# KIF7 Kinesin-like protein KIF7 in Homo sapiens [Q2M1P5]

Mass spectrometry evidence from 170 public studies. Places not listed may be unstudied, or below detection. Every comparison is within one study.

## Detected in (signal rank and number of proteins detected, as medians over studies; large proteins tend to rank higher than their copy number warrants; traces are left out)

- cardiac organoids: no. 320 of 6600 (1 study)
- DAOY cells: no. 880 of 7000 (1 study)
- decidua: no. 660 of 1900 (1 study)
- DLD-1 cells: no. 1900 of 9300 (2 studies, 1400 to 2300)
- BE(2)-C cells: no. 1700 of 7400 (1 study)
- 2-cell embryo: no. 1600 of 6100 (1 study)
- SK-MEL-28 cells: no. 2200 of 11000 (1 study)
- T-ALL cells: no. 1900 of 7500 (1 study)
- LM2 cells: no. 2200 of 7400 (1 study)
- testis: no. 1100 of 2000 (1 study)
- chorionic villi: no. 980 of 1500 (1 study)
- HEK293T cells (Homo sapiens with Severe acute respiratory syndrome coronavirus 2): no. 1900 of 5200 (1 study)
- foreskin fibroblasts: no. 2200 of 7200 (1 study)
- occipital cortex: no. 1600 of 3800 (1 study)
- D283 Med cells: no. 2600 of 9600 (1 study)
- SGBS preadipocytes: no. 1400 of 2600 (1 study)
- mesenchymal stem cells: no. 2300 of 6300 (1 study)
- LGG275 astrocytoma cells: no. 2200 of 5300 (1 study)
- heart left ventricle: no. 1500 of 2500 (1 study)
- osteoblasts: no. 2600 of 7100 (1 study)
- temporal lobe: no. 1900 of 3800 (1 study)
- SEM cells: no. 2800 of 8100 (1 study)
- mesangial cells: no. 2600 of 6800 (1 study)
- embryoid bodies: no. 2700 of 7200 (1 study)
- Huh7 cells (Homo sapiens with SARS coronavirus): no. 2600 of 6500 (1 study)
- germinal vesicle oocytes: no. 2500 of 6000 (1 study)
- cervical squamous cell carcinoma cells: no. 2600 of 6300 (1 study)
- A673 cells: no. 2600 of 6300 (1 study)
- HFFF-TERT fibroblasts (Homo sapiens with human cytomegalovirus): no. 2800 of 7300 (1 study)
- soleus muscle: no. 2500 of 5800 (1 study)
- fibroblasts: no. 2900 of 7300 (1 study)
- fibroblasts (Homo sapiens with Murine respirovirus): no. 3000 of 7300 (1 study)
- synovial membrane: no. 2900 of 7000 (1 study)
- cancer cell lines: no. 3200 of 7300 (1 study)
- BT-549 cells: no. 3300 of 7500 (1 study)
- MRC-5 cells: no. 2900 of 5900 (1 study)
- MRC-5 cells (Homo sapiens with Simian adenovirus Y25 with Severe acute respiratory syndrome coronavirus 2): no. 3000 of 5900 (1 study)
- Flp-In T-REx 293 cells: no. 3500 of 8300 (1 study)
- cerebellum: no. 2400 of 3900 (1 study)
- CHME3 cells: no. 2400 of 3800 (1 study)
- dermal fibroblasts: no. 2700 of 4900 (2 studies, 2400 to 3100)
- MOLT-4 cells: no. 2800 of 5000 (1 study)
- skin fibroblasts: no. 3400 of 7300 (2 studies, 900 to 5800)
- HepG2 cells: no. 3500 of 7700 (4 studies, 2700 to 5900)
- RKO cells: no. 3400 of 7300 (3 studies, 1700 to 4100)
- SaOS-2 cells: no. 3400 of 7000 (1 study)
- bone marrow mesenchymal stem cells: no. 3000 of 5500 (2 studies, 2700 to 3400)
- U-87 MG cells: no. 3600 of 7900 (2 studies, 2800 to 4400)
- H441 cells: no. 3600 of 7600 (1 study)
- T-REx-293 cells: no. 4000 of 8900 (1 study)
- Ishikawa cells: no. 3600 of 6800 (1 study)
- LS180 cells: no. 4500 of 11000 (1 study)
- GSC456 glioblastoma stem cells: no. 3600 of 7000 (1 study)
- 1321N1 cells: no. 4500 of 11000 (1 study)
- TIG-3 cells: no. 3500 of 6700 (1 study)
- embryonic stem cells: no. 4300 of 9300 (2 studies, 3600 to 4900)
- Huh7 cells: no. 3900 of 7600 (3 studies, 3000 to 4900)
- HEK293T cells: no. 3800 of 7200 (18 studies, middle half 3000 to 4600)
- iPSC-derived astrocytes (Homo sapiens with JC polyomavirus): no. 3900 of 7600 (1 study)
- VCaP cells: no. 3800 of 7100 (1 study)
- HEK293 cells: no. 3900 of 7200 (17 studies, middle half 3100 to 4300)
- HAP1 cells: no. 4200 of 8600 (3 studies, 1500 to 5000)
- 293T cells (Homo sapiens with Severe acute respiratory syndrome coronavirus 2): no. 4000 of 7600 (1 study)
- 293T cells: no. 4000 of 7600 (1 study)
- IMR-90 cells: no. 4200 of 7500 (1 study)
- Ewing sarcoma cells: no. 4200 of 7300 (1 study)
- U2OS cells: no. 4300 of 7800 (6 studies, 2600 to 6300)
- KBM-7 cells: no. 4400 of 7500 (1 study)
- SUM159PT cells: no. 4300 of 7200 (1 study)
- intestinal organoid monolayers (Homo sapiens with microbial community): no. 4100 of 6300 (1 study)
- giant cell tumor of bone cells: no. 4300 of 7000 (1 study)
- K029A cells: no. 4200 of 6600 (1 study)
- induced neurons: no. 4700 of 8100 (2 studies, 3800 to 5500)
- lymphoma cell lines: no. 4900 of 9100 (1 study)
- A549 cells: no. 4400 of 7100 (4 studies, 3800 to 4500)
- LX-2 cells: no. 4500 of 7300 (2 studies, 4200 to 4900)
- PC-3 cells: no. 5100 of 9000 (1 study)
- 1BR3-hTERT cells: no. 4600 of 7400 (1 study)
- Merkel cell carcinoma xenograft tumor (Homo sapiens with Mus musculus): no. 5600 of 11000 (1 study)
- SH-SY5Y cells: no. 5300 of 9400 (4 studies, 2100 to 6500)
- osteosarcoma cells: no. 4700 of 7100 (1 study)
- T47D cells: no. 4600 of 6900 (1 study)
- HCT116 cells: no. 5200 of 8800 (2 studies, 4100 to 6300)
- LPS141 cells: no. 4600 of 6600 (1 study)
- Huh7 cells (Homo sapiens with Severe acute respiratory syndrome coronavirus 2): no. 4900 of 7600 (1 study)
- induced pluripotent stem cells: no. 5100 of 7800 (4 studies, 2400 to 5300)
- ARPE-19 cells: no. 5600 of 8300 (1 study)
- HT-29 cells: no. 5900 of 9100 (3 studies, 3700 to 6500)
- MDA-MB-468 cells: no. 6400 of 11000 (1 study)
- prostate cancer cells: no. 6100 of 9600 (1 study)
- MAST109 cells: no. 5900 of 8700 (1 study)
- kidney tubular epithelial cells: no. 6200 of 9200 (1 study)
- iPSC-derived cardiomyocytes: no. 6800 of 11000 (1 study)

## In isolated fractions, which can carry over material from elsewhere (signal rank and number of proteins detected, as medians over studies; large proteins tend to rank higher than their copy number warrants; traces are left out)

- HEK293 cells, polysome fractions 11-20: no. 440 of 2300 (1 study)
- HEK293T cells, microsomes: no. 990 of 5600 (1 study)
- K562 cells, NP-40-soluble fraction: no. 1300 of 5400 (1 study)

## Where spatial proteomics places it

- nucleus (UniProt gives cell projection and cilium): U2OS cells, CFBE41o- cells
- cytosol: NCI-H2009 cells, SGBS adipocytes
- centrosome: HEK293 cells
- cytosol, including cytoskeleton: HCC827 cells

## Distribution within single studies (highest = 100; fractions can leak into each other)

- HCC1937 cells 100, HCC1569 cells 57, BT-549 cells 54, HCC70 cells 53, down to SK-BR-3 cells 40
- HCC38 cells 100, MDA-MB-157 cells 83, HCC1143 cells 51, CAL-51 cells 44, down to MCF7 cells 32
- HCC1937 cells 100, MDA-MB-231 cells 94, HCC1599 cells 71, BT-549 cells 58, down to HCC2157 cells 48
- RKO cells 100, induced pluripotent stem cells 82, HT-29 cells 40
- foreskin fibroblasts 100, embryonic stem cells 59, embryoid bodies 51
- PF-382 cells 100, COG-LL-317 cells 97, MOLT-14 cells 92, MOLT-4 cells 88, down to COG-LL-394h cells 13
- HEK293T cells 100, Jurkat cells 21, SK-N-AS cells 15, CAL-33 cells 14
- HEK293T cells 100, U2OS cells 56, RPE1 cells 33, HCT116 cells 8
- PANC-1 cells 100, SW1990 cells 23, HPAC cells 9, AsPC-1 cells 2, down to MIA PaCa-2 cells 1
- fractions of HEK293T cells: REEP5-positive ER membrane vesicles 100, microsomes 69, whole 36
- fractions of HEK293T cells: microsomes 100, SEC61b-positive ER membrane vesicles 59, whole 39

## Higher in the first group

- osteogenic induction for 14 days vs growth medium (day 0), control shRNA cells, in human ASC/TERT1 adipose-derived mesenchymal stem cells carrying a control shRNA vector: 1.6× (n=3)
- Httex1 72Q-GFP vs GFP alone, in urea-soluble insoluble fraction of human HEK293 cells transfected with huntingtin exon 1 constructs: 2× (n=3)
- cisplatin-resistant vs cisplatin-sensitive, in human MDA-MB-231 triple-negative breast cancer cells: 1.5× (n=3)
- PC3 prostate cancer cells vs benign RWPE-1 cells, both in MEM, in human PC3 prostate cancer cells vs human RWPE-1 benign prostate epithelial cells: quantified only in PC3 (n=3)
- acidic pH 6.4 vs pH 7.4, both in hypoxia, in human SW1222 colorectal cancer cells: 1.8× (n=3)

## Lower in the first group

- cortical organoids (IDMA medium) vs undifferentiated iPSCs, in 10-week cortical organoids differentiated from human induced pluripotent stem cells vs human induced pluripotent stem cells (UCLiOO017-A-1 line): quantified only in iPSC (n=3)
- TIMMDC1 knockout vs wild type, in human HEK293T cells: 1.6× (n=3)
- Torin2 (24 h) vs DMSO, in human HMC3 microglial cells: 2.1× (n=3)
- Inflachromene (5 days) vs untreated, in proliferative early-passage human IMR90 lung fibroblasts: 1.6× (n=3)
- induced hepatocytes vs iPSCs, both control, in induced hepatocytes differentiated from human iPSCs in culture vs human induced pluripotent stem cells: quantified only in iPSC control (n=5)
- day 2 vs day 0 of neuronal differentiation, in H9 human embryonic stem cells differentiating into induced neurons by NGN2 induction: 1.4× (n=2)
- day 4 vs day 0 of neuronal differentiation, in H9 human embryonic stem cells differentiating into induced neurons by NGN2 induction: 1.5× (n=2)
- day 6 vs day 0 of neuronal differentiation, in H9 human embryonic stem cells differentiating into induced neurons by NGN2 induction: 1.5× (n=2)
- day 12 vs day 0 of neuronal differentiation, in H9 human embryonic stem cells differentiating into induced neurons by NGN2 induction: 1.5× (n=2)
- day 7 of neuronal induction vs undifferentiated iPSCs, in human iPSC-derived cells carrying doxycycline-inducible NGN2, cultured feeder-free: 2.7× (n=3)
- day 14 of neuronal induction vs undifferentiated iPSCs, in human iPSC-derived cells carrying doxycycline-inducible NGN2, cultured feeder-free: 1.6× (n=3)
- day 17 of differentiation vs day 0, in human induced pluripotent stem cells differentiated into keratinocytes in culture: 1.6× (n=5)
- day 7 of neuronal differentiation vs undifferentiated iPSCs, in human KOLF2.1J iPSCs differentiated into neurons in culture: 4.7× (n=5)
- day 10 of neuronal differentiation vs undifferentiated iPSCs, in human KOLF2.1J iPSCs differentiated into neurons in culture: 1.8× (n=5)
- day 14 of neuronal differentiation vs undifferentiated iPSCs, in human KOLF2.1J iPSCs differentiated into neurons in culture: 1.8× (n=5)
- day 21 of neuronal differentiation vs undifferentiated iPSCs, in human KOLF2.1J iPSCs differentiated into neurons in culture: 80× (n=5)
- day 17 of differentiation vs day 0 iPSCs, in human Ff-I01 iPSCs differentiated into hepatocyte-like cells in 2D culture: 2.5× (n=2)
- day 21 of differentiation vs day 0 iPSCs, in human Ff-I01 iPSCs differentiated into hepatocyte-like cells in 2D culture: 2.4× (n=3)
- differentiation day 3 (72 h) vs proliferating myoblasts (day -1), in immortalized human KM155C25 skeletal muscle satellite cells: 1.4× (n=3)
- differentiation day 4 (96 h) vs proliferating myoblasts (day -1), in immortalized human KM155C25 skeletal muscle satellite cells: 1.5× (n=3)

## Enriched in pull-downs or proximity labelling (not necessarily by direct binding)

- FLAG-SPSB1 pull-down vs empty vector pull-down, in anti-FLAG pull-downs from human 293FT cells: quantified only in SPSB1 bait (n=4)
- RAF1 catalytic domain-TurboID vs GFP-TurboID, both amino acid starved for 30 min, in streptavidin pull-downs of biotinylated proteins from human cells with doxycycline-inducible TurboID fusions: 2.3× (n=3)
- PIH1D1 BioID vs EGFP BioID, with FBS, in streptavidin pull-downs of BioID-labelled proteins from human Flp-In T-REx 293 cells: quantified only in PIH1D1 FBS (n=3)
- PSMA4-miniTurbo pull-down vs miniTurbo-only control pull-down, both untreated, in streptavidin pull-downs of biotinylated proteins from human HEK293 (Flp-In T-REx) cells expressing PSMA4-miniTurbo vs streptavidin pull-downs of biotinylated proteins from human HEK293 (Flp-In T-REx) cells expressing miniTurbo alone: 2.1× (n=4)
- APEX2-ULK1 vs APEX2 alone, both with non-targeting siRNA, in APEX2 proximity-labelling streptavidin pull-downs from human HEK293 Flp-In T-REx cells: 3.3× (n=3)
- EGFP-MAST1 truncation mast27 pull-down vs EGFP alone, in GFP-Trap pull-downs from human HEK293 cells overexpressing EGFP-tagged constructs: 11× (n=3)
- EGFP-MAST1 truncation mast116 pull-down vs EGFP alone, in GFP-Trap pull-downs from human HEK293 cells overexpressing EGFP-tagged constructs: 11× (n=3)
- EGFP-MAST1 truncation mast168 pull-down vs EGFP alone, in GFP-Trap pull-downs from human HEK293 cells overexpressing EGFP-tagged constructs: 8.7× (n=3)
- HA-GABARAP-L2 WT pull-down vs HA-only control, in anti-HA pull-downs from human HEK293T cells: quantified only in GABARAP-L2 WT (n=3)
- HA-GABARAP-L2 S87/88A pull-down vs HA-only control, in anti-HA pull-downs from human HEK293T cells: quantified only in S87/88A (n=3)
- HA-GABARAP-L2 S87/88D pull-down vs HA-only control, in anti-HA pull-downs from human HEK293T cells: quantified only in S87/88D (n=3)
- N-terminal BirA-PAX3-FOXO1 proximity labelling vs BirA alone, in streptavidin pull-downs of biotinylated proteins from human HEK293T cells: 5.8× (n=4)
- C-terminal BirA-PAX3-FOXO1 proximity labelling vs BirA alone, in streptavidin pull-downs of biotinylated proteins from human HEK293T cells: 6.5× (n=4)
- FLAG-GABARAPL1 pull-down vs control, in anti-FLAG pull-downs from human HEK293T cells: quantified only in GABARAPL1 WT (n=2)
- LCA5 pull-down vs RAF1 control pull-down, in TTC30B knockout cells, in Strep/FLAG-tag pull-downs from human HEK293T cells: 5.3× (n=4)
- CEP63 pull-down vs no-antibody control, DMSO-treated, in centrosome-bait immunoprecipitates from iPSC-derived human neural stem cells (day 15): quantified only in CEP63 DMSO (n=4)
- AS25 monobody pull-down vs HA4 Y87A control monobody pull-down, in streptavidin pull-downs with biotinylated monobodies from human K562 cell lysate: 18× (n=3)
- MFN2 pull-down vs IgG control pull-down, in wild-type cells, in anti-MFN2 immunoprecipitations from human MShef11 embryonic stem cells vs anti-IgG control immunoprecipitations from human MShef11 embryonic stem cells: 2.7× (n=3)
- TurboID-TRIM52 pull-down vs TurboID-EGFP pull-down, both untreated, in streptavidin pull-downs of biotinylated proteins from human RKO cells expressing TurboID-TRIM52 vs streptavidin pull-downs of biotinylated proteins from human RKO cells expressing TurboID-EGFP: 3.1× (n=3)
- APEX2-ULK1 wild type vs APEX2 alone, both tethered to mitochondria, in APEX2 proximity-labelling streptavidin pull-downs from human U2OS Flp-In T-REx cells expressing mitochondria-anchored FRB-FIS1: 3.4× (n=3)
- MX2-TurboID fusion vs TurboID released from MX2 (T2A control), no interferon, in streptavidin pull-downs of biotinylated proteins from human U87-MG cells expressing doxycycline-induced MX2 constructs with TurboID: 2× (n=4)

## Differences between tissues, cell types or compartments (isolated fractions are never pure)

- foreskin fibroblasts vs H9 embryonic stem cells, in Homo sapiens: 1.6× higher (n=3)
- foreskin fibroblasts vs HS980 embryonic stem cells, in Homo sapiens: 1.7× higher (n=3)
- microsomes vs cell lysate, in human HEK293T cells expressing cleavable epitope-tagged REEP5: 1.9× higher (n=3)
- microsomes vs cell lysate, in human HEK293T cells expressing cleavable epitope-tagged SEC61b: 2.5× higher (n=3)
- HT-29 cells vs iPSCs, in Homo sapiens: 2.1× lower (n=3)
- CD44-negative GLAST-negative oligodendrocyte-like cells vs CD44-positive GLAST-positive astrocyte-like cells, in sorted cells of the IDH1-mutant astrocytoma-derived line LGG275 after growth factor withdrawal: 2.1× lower (n=3)

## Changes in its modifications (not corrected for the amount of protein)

- S1220 phosphorylation (Q2M1P5): 10% serum (10 min) vs untreated, in human cardiac myocytes (HCM) in culture: 6.3× lower (n=4)
- S1289 phosphorylation (Q2M1P5): 10% serum (10 min) vs untreated, in human HaCaT cells: 11× higher (n=4)
- S895 phosphorylation (Q2M1P5): 10% serum (10 min) vs untreated, in human HaCaT cells: 30× higher (n=4)
- S895 phosphorylation (Q2M1P5): monkeypox virus infection (12 h) vs mock, in human foreskin fibroblast HFF-1 cells: quantified only in mock 12 h (n=5)
- S895 phosphorylation (Q2M1P5): 4 days vs 0 min of differentiation, in human pluripotent stem cells differentiating into cerebral organoids: 1.7× higher (n=4)
- S895 phosphorylation (Q2M1P5): 8 days vs 0 min of differentiation, in human pluripotent stem cells differentiating into cerebral organoids: 1.7× higher (n=4)